**Mlycd (Malonyl-CoA decarboxylase mitochondrial) in Mesocricetus auratus**

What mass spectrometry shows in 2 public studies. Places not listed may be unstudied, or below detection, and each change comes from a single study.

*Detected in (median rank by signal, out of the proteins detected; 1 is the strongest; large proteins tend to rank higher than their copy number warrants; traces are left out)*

  inferior colliculus [no. 1400 of 5000 (1 study)]
  BHK-21 cells [no. 2400 of 7000 (1 study)]

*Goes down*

  4 °C cold exposure vs 37 °C [hamster BHK-21 fibroblast cells]: 1.5-fold (n=4)